== Dorsal root ganglion proteome of adolescent male mice 14 days after spared nerve injury versus sham surgery ==

Spared nerve injury is a mouse neuropathic pain model in which the tibial and common peroneal branches of the sciatic nerve are cut and ligated and the sural branch is left intact. Lumbar L3–L5 dorsal root ganglia, containing the corresponding sensory neuron cell bodies and surrounding glia and immune cells, were collected whole from 4-week-old males two weeks after injury or sham surgery.

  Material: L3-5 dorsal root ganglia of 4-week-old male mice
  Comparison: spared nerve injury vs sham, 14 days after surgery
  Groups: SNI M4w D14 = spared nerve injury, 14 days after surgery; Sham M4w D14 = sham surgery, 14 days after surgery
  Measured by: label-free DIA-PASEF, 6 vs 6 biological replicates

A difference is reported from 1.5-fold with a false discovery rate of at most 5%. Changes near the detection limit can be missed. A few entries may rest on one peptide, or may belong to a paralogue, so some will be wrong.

Of 9761 proteins tested, 15 were higher and 6 lower in “SNI M4w D14” than in “Sham M4w D14”.

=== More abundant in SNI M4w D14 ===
  Sez6l – Seizure 6-like protein	2.4×, 6/6 agree
  Lgals3 – Galectin-3	2×, 6/6 agree
  Arg2 – Arginase-2, mitochondrial	2×, 6/6 agree
  Cryba2 – Beta-crystallin A2	1.9×, 6/6 agree
  Tnc – Tenascin	1.9×, 6/6 agree
  Medag – Mesenteric estrogen-dependent adipogenesis protein	1.9×, 4/4 agree
  Gap43 – Neuromodulin	1.8×, 6/6 agree
  Cyp1b1 – Cytochrome P450 1B1	1.7×, 6/6 agree
  Jun – Transcription factor Jun	1.7×, 6/6 agree
  Runx2 – Runt-related transcription factor 2	1.6×, 6/6 agree
  Gfra1 – GDNF family receptor alpha-1	1.5×, 6/6 agree
  Flrt3 – Leucine-rich repeat transmembrane protein FLRT3	1.5×, 6/6 agree
  Aif1 – Allograft inflammatory factor 1	1.5×, 6/6 agree
  Fyb1 – FYN-binding protein 1	1.5×, 6/6 agree
  Pde1a – Dual specificity calcium/calmodulin-dependent 3',5'-cyclic nucleotide phosphodiesterase 1A	1.5×, 6/6 agree

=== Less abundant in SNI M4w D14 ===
  mt-Nd3 – NADH-ubiquinone oxidoreductase chain 3	1.8×, 6/6 agree
  Fbp1 – Fructose-1,6-bisphosphatase 1	1.7×, 4/4 agree
  Tafa2 – Chemokine-like protein TAFA-2	1.6×, 5/5 agree
  Trarg1 – Trafficking regulator of GLUT4 1	1.6×, 6/6 agree
  Calb2 – Calretinin	1.5×, 6/6 agree
  Faim2 – Protein lifeguard 2	1.5×, 6/6 agree

Regeneration-associated neuronal proteins (Sez6l, Gap43, Jun, Gfra1, Flrt3) and tenascin rise. Aif1 (Iba1) and Fyb1 also rise, indicating macrophage accumulation. Calretinin is among the few proteins that decrease.